UROD (Uroporphyrinogen decarboxylase) in Cavia porcellus

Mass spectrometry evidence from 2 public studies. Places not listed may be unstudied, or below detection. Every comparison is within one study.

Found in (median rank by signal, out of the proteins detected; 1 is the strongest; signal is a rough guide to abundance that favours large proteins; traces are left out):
• cochlea: no. 790 of 1300 (1 study)
• sclera: no. 3000 of 6100 (1 study)
• retina: no. 3200 of 6600 (1 study)
• choroid: no. 3600 of 6700 (1 study)